Deoxyribonuclease-1-like 1 (DNASE1L1), Homo sapiens [P49184]

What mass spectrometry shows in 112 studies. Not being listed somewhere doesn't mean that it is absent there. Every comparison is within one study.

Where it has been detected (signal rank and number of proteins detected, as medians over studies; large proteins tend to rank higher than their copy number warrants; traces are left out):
cardiac fibroblasts; rank 510 of 3900 (1 study)
soleus muscle; rank 1100 of 5800 (1 study)
articular chondrocytes; rank 2000 of 7200 (1 study)
coronary artery endothelial cells; rank 1600 of 4800 (1 study)
blood neutrophils; rank 1800 of 4300 (5 studies, 1200 to 2700)
endothelial cells; rank 1800 of 4300 (1 study)
BJ fibroblasts; rank 1400 of 2500 (1 study)
bile duct; rank 2000 of 4600 (1 study)
mesenchymal stem cells; rank 1500 of 2700 (1 study)
brain microvascular endothelial cells; rank 2500 of 6500 (2 studies, 2300 to 2600)
iPSC-derived astrocytes; rank 2500 of 6900 (2 studies, 2300 to 2800)
neutrophils; rank 1700 of 2900 (1 study)
cardiac endothelial cells; rank 2900 of 8400 (1 study)
iPSC-derived endothelial cells; rank 2600 of 6700 (1 study)
blood outgrowth endothelial cells; rank 3100 of 8300 (1 study)
kidney endothelial cells; rank 3100 of 8500 (1 study)
blood; rank 2000 of 3400 (1 study)
lung endothelial cells; rank 3200 of 8500 (1 study)
aortic smooth muscle cells; rank 2600 of 5300 (1 study)
3D bone model; rank 2100 of 3300 (1 study)
liver endothelial cells; rank 3400 of 8400 (1 study)
internal thoracic artery endothelial cells; rank 2100 of 3000 (1 study)
endothelial colony forming cells; rank 3600 of 8300 (1 study)
valve interstitial cells; rank 3600 of 7600 (1 study)
lung microvascular endothelial cells; rank 2800 of 4600 (1 study)
aortic endothelial cells; rank 3800 of 8600 (1 study)
placenta barrier model; rank 3500 of 7000 (1 study)
umbilical vein endothelial cells; rank 3200 of 5900 (3 studies, 3100 to 4100)
thoracic aorta; rank 3500 of 6800 (1 study)
subcutaneous adipose tissue; rank 2700 of 3900 (1 study)
brain endothelial cells; rank 4100 of 8500 (1 study)
SUM159PT cells; rank 3200 of 5300 (1 study)
Hs 578T cells; rank 3400 of 5800 (1 study)
N/TERT-1 keratinocytes; rank 3800 of 6900 (1 study)
perirhinal cortex; rank 3200 of 4900 (1 study)
BJ-5ta cells; rank 3700 of 6400 (1 study)
peripheral blood mononuclear cells; rank 3800 of 6300 (1 study)
MRC-5 cells; rank 3800 of 5900 (1 study)
dermal fibroblasts; rank 3800 of 5800 (3 studies, 2700 to 3800)
HUVEC; rank 4000 of 6500 (5 studies, 750 to 4900)
HFF-1 cells; rank 4300 of 7200 (2 studies, 3200 to 5300)
dermal microvascular endothelial cells; rank 4200 of 6500 (1 study)
iPSC-derived cardiomyocytes; rank 4200 of 6400 (2 studies, 3900 to 4400)
choroid plexus organoids; rank 4100 of 6300 (1 study)
MRC-5 cells (Homo sapiens with Simian adenovirus Y25 with Severe acute respiratory syndrome coronavirus 2); rank 4000 of 5900 (1 study)
Calu-3 cells; rank 4500 of 7400 (1 study)
proximal tubular epithelial cells; rank 4400 of 6400 (1 study)
HMC3 cells; rank 5000 of 8100 (2 studies, 4800 to 5200)
mesangial cells; rank 4600 of 6800 (1 study)
HT-29 cells; rank 5500 of 9400 (2 studies, 4900 to 6000)
MDA-MB-468 cells; rank 5900 of 11000 (1 study)
MDA-MB-231 cells; rank 5500 of 9300 (2 studies, 4600 to 6500)
synovial membrane; rank 4800 of 7000 (1 study)
IMR-90 cells; rank 5000 of 7500 (1 study)
MCF-7 cells; rank 5100 of 7400 (1 study)
Calu-3 cells (Homo sapiens with Severe acute respiratory syndrome coronavirus 2); rank 5100 of 7400 (1 study)
MV4-11 cells; rank 5100 of 7400 (1 study)
PC-3 cells; rank 5700 of 9000 (1 study)
ARPE-19 cells; rank 5600 of 8300 (1 study)
iPSC-derived macrophages; rank 6000 of 9100 (1 study)
PANC-1 cells; rank 5800 of 8400 (1 study)

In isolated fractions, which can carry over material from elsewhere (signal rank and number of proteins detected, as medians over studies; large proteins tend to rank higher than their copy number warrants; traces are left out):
N/TERT keratinocytes, cell surface; rank 260 of 2800 (1 study)
RPE1 cells, DNA-protein cross-links; rank 420 of 2200 (1 study)
pancreatic cancer cell lines, cell surface; rank 570 of 3600 (1 study)
SK-N-AS cells, plasma membrane; rank 640 of 4400 (1 study)
HUVEC, extracellular matrix deposit; rank 400 of 1700 (1 study)
pancreatic stellate cells, cell surface; rank 440 of 1800 (1 study)
KG-1a cells, SMA-resistant membranes; rank 640 of 2700 (1 study)
A549 cells, late endosomes (Homo sapiens with Influenza A virus); rank 1300 of 7200 (1 study)
A549 cells, early endosomes (Homo sapiens with Influenza A virus); rank 1300 of 7400 (1 study)
LAPC-4 cells, extracellular vesicles; rank 1300 of 5600 (1 study)
SK-N-BE(2)-C cells, plasma membrane; rank 1400 of 4900 (1 study)
neuroblastoma xenograft, plasma membrane; rank 1300 of 4400 (1 study)

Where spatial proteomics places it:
plasma membrane (UniProt gives endoplasmic reticulum); U2OS cells, SGBS adipocytes
cytoplasm (UniProt gives endoplasmic reticulum); MRC-5 cells
lysosome (UniProt gives endoplasmic reticulum); SGBS preadipocytes

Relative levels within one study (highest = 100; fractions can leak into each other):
thyroid cancer cells 100, central nervous system cancer cell lines 67, pleura cancer cell lines 59, kidney cancer cell lines 49, down to bone cancer cell lines 11
HBMEC/ciB cells plasma membrane 100, HBMEC/ciB cells crude membranes 42, hCMEC/D3 cells plasma membrane 39, hCMEC/D3 cells crude membranes 26
HCC70 cells 100, HCC1569 cells 76, MCF7 cells 67, SK-BR-3 cells 67, down to LCC2 cells 38
MDA-MB-157 cells 100, BT-20 cells 71, MCF7 cells 65, HCC38 cells 62, down to CAL-51 cells 32
MDA-MB-468 cells 100, MDA-MB-231 cells 90, MDA-MB-453 cells 75, HCC1937 cells 63, down to HCC1599 cells 47
TOM-1 cells cell surface 100, BEL-1 cells cell surface 41, REH cells cell surface 30
Kasumi-10 cells 100, COG-LL-394h cells 41, TALL-104 cells 33, RPMI-8402 cells 30, down to SUP-B15 cells 8
HUVEC 100, iPSC-derived endothelial cells 81, induced pluripotent stem cells 5
fractions of trophectoderm stem cells: extracellular vesicles 100

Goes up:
human A431 epidermoid carcinoma cells | gefitinib (48 h) vs untreated, both with control siRNA | 1.4x (n=3)
human bone marrow-derived mesenchymal stromal cells expanded in culture | adipogenic differentiation (14 days) vs undifferentiated | 2x (n=5)
cultured human cells | STM METTL3 inhibitor vs DMSO | 1.5x (n=4)
human HCCLM3 hepatocellular carcinoma cells | TGFB1 (10 ng/mL, 48 h) vs untreated | 1.7x (n=3)
human hTERT RPE-1 retinal pigment epithelial cells | ionizing radiation-induced senescence vs proliferating cells | 3.4x (n=4)
NP-40-insoluble fraction of human IMR90 lung fibroblasts | replicative senescent vs proliferative | 2x (n=4)
NP-40-insoluble fraction of human IMR90 lung fibroblasts | replicative senescent vs proliferative, both ATP-supplemented | 2.2x (n=4)
NP-40-soluble fraction of human IMR90 lung fibroblasts | replicative senescent vs proliferative | 1.6x (n=4)
total lysate of human IMR90 lung fibroblasts | replicative senescent vs proliferative | 1.8x (n=4)
proliferative early-passage human IMR90 lung fibroblasts | Inflachromene (5 days) vs untreated | 2.3x (n=3)
human IMR90 lung fibroblasts | replicative senescence vs proliferative cells | 1.9x (n=4)
human IMR90 lung fibroblasts | replicative senescence vs proliferative | 1.8x (n=4)
human IMR90 lung fibroblasts | replicative senescence vs proliferative, both treated with 8 uM Bortezomib for 4 h | 1.5x (n=4)
human iPSC-derived endothelial cells vs human induced pluripotent stem cells | iPSC-derived endothelial cells (day 21) vs undifferentiated iPSCs | 12x (n=3)
human K029A melanoma cells | chronic BRAF-inhibitor resistant vs parental, both DMSO-treated | 3x (n=3)
chronically BRAF-inhibitor adapted human K029A melanoma cells | pitavastatin (24 h) vs DMSO, in LacZ-expressing cells | 1.3x (n=3)
immortalized human KM155C25 skeletal muscle satellite cells | differentiation day 3 (72 h) vs proliferating myoblasts (day -1) | 1.4x (n=3)
immortalized human KM155C25 skeletal muscle satellite cells | differentiation day 4 (96 h) vs proliferating myoblasts (day -1) | 1.6x (n=3)
membrane proteins from human lung adenocarcinoma cell lines | CL1-5 cell line vs CL1-0 cell line | 2x (n=3)
human MDA-MB-231 breast cancer cells | palbociclib (7 days) vs DMSO, in serum-containing medium | 3.1x (n=2)
human MDA-MB-231 breast cancer cells | palbociclib (7 days) vs DMSO, serum-free medium for the last 24 h | 1.8x (n=3)
human PaTu-8902 pancreatic cancer cells | 500 nM brequinar (24 h) vs DMSO | 1.4x (n=3)
human PaTu-8902 pancreatic cancer cells | 5 uM brequinar (24 h) vs DMSO | 1.5x (n=3)
human PaTu-8902 pancreatic cancer cells | 500 nM brequinar (7 days) vs DMSO | 1.6x (n=3)
human umbilical vein endothelial cells (HUVEC) cultured under flow or static conditions | laminar shear stress vs static | 1.8x (n=4)
human umbilical vein endothelial cells (HUVEC) cultured under flow or static conditions | laminar vs oscillatory shear stress | 2x (n=4)
human WI-38 fibroblast cells | aging vs control | 2.3x

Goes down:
adrenal gland tissue from children | adrenocortical tumour vs normal adrenal tissue | 1.8x (n=32)
human ASC/TERT1 adipose-derived mesenchymal stem cells carrying an empty vector | osteogenic induction for 14 days vs growth medium (day 0), mock control cells | 2.4x (n=3)
human ASC/TERT1 adipose-derived mesenchymal stem cells carrying a control shRNA vector | osteogenic induction for 14 days vs growth medium (day 0), control shRNA cells | 2.4x (n=3)
primary human brain astrocytes cultured from healthy cortical tissue | HIV-1 and SARS-CoV-2 co-infection vs mock | 1.4x (n=3)
surgically resected breast tissue from patients with triple-negative breast cancer | triple-negative breast tumor vs matched adjacent non-tumor tissue | 1.5x (n=9)
human Calu-3 cells | SARS-CoV-2 infection (24 h) vs mock | 1.4x (n=3)
human DLD-1 colorectal cancer cells | WEHI-092 (10 µM, 6 h) vs DMSO | 2.6x (n=5)
human DLD-1 colorectal adenocarcinoma cells | WEHI-092 (6 h) vs DMSO | 2.6x (n=5)
human induced pluripotent stem cells 201B7 vs human dermal fibroblasts HDF1388 in culture | iPSC 201B7 vs parental dermal fibroblasts | quantified only in Fibroblasts (n=3)
small extracellular vesicles from the supernatant of human iPSC-derived astrocytes | JC polyomavirus infection (day 21) vs mock infection | 1.7x (n=4)
human K029A melanoma cells | pitavastatin plus GGPP vs pitavastatin alone, in BRAF-inhibitor resistant cells | 1.3x (n=3)
fresh-frozen tumour tissue from patients with liver or bile duct cancers | hepatocellular carcinoma vs intrahepatic cholangiocarcinoma on normal liver | 2.4x (n=6)
lung tissue of non-small cell lung cancer patients | lung tumor vs normal tumor-adjacent tissue | 1.7x (n=25)
soluble nuclear fraction of human MB135 myoblasts with inducible PABPN1 Ala16 | doxycycline-induced expanded PABPN1 (Ala16) vs vehicle | 2.7x (n=3)
human OMM2.5 uveal melanoma cells expressing Cas9 with a doxycycline-inducible CDS2 sgRNA | doxycycline-induced CDS2 knockout vs DMSO vehicle | 1.4x (n=3)
in vitro differentiated human SGBS adipocytes | rosiglitazone vs DMSO (4 days) | 1.6x (n=4)
in vitro differentiated human SGBS adipocytes | 10 µM TBBPA vs DMSO (4 days) | 1.7x (n=4)
in vitro differentiated human SGBS adipocytes | 10 µM TBBPS vs DMSO (4 days) | 1.7x (n=4)
in vitro differentiated human SGBS adipocytes | 10 µM TBBPS vs DMSO (8 days) | 1.6x (n=4); this study has 2 more such comparisons

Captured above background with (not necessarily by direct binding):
streptavidin pull-downs of surface proximity-biotinylated proteins from human BLM melanoma cells | anti-PD-L1 proximity biotinylation pull-down vs IgG1 isotype control | 6x (n=3)
human cerebrospinal fluid peptides in the flow-through of mixed-mode anion exchange glycopeptide enrichment | nanoparticle set B enrichment vs no nanoparticles | quantified only in Nanoparticle B (n=2)

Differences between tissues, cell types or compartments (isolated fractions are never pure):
extracellular vesicles isolated by density gradient from postmortem brain tissue of individuals with Alzheimer's disease | density fraction 4 (endo-lysosomal-enriched EVs) vs fraction 1 (plasma membrane-enriched EVs) | 7.1x lower (n=8)
cortical brain tissue of healthy adult humans | isolated cerebral vessels vs bulk cortical tissue | 6x higher (n=4)
conditioned medium of human DiFi colorectal cancer cells | exomeres vs extracellular vesicle pellet, 2D culture | quantified only in EV pellet 2D (n=3)
conditioned medium of human DiFi colorectal cancer cells | supermeres vs extracellular vesicle pellet, 2D culture | quantified only in EV pellet 2D (n=3)
conditioned medium of human DiFi colorectal cancer cells grown in a 3D hollow-fiber bioreactor | non-vesicular fraction vs small EVs | quantified only in Small EVs (n=4)
Homo sapiens HBMEC/ciB cells | plasma membrane vs crude membrane in HBMEC/ciB cells | 2.2x higher (n=3)
Homo sapiens plasma membrane | HBMEC/ciB vs hCMEC/D3 plasma membrane | 2.6x higher (n=3)
Homo sapiens | immortalized HCMEC/D3 cells vs primary HBMVEC | 5x lower (n=3)
Homo sapiens | HUVECs vs iPSCs | 17x higher (n=3)
human SW480 colorectal cancer cells | small extracellular vesicles vs cell lysate | quantified only in SW480 sEV (n=3)
human SW620 colorectal cancer cells | small extracellular vesicles vs cell lysate | quantified only in SW620 sEV (n=3)
human SW620 colorectal cancer cells | large extracellular vesicles vs cell lysate | quantified only in SW620 lEV (n=3)
Homo sapiens trophectoderm stem cells | extracellular vesicles vs whole cell lysate | quantified only in EVs (n=6)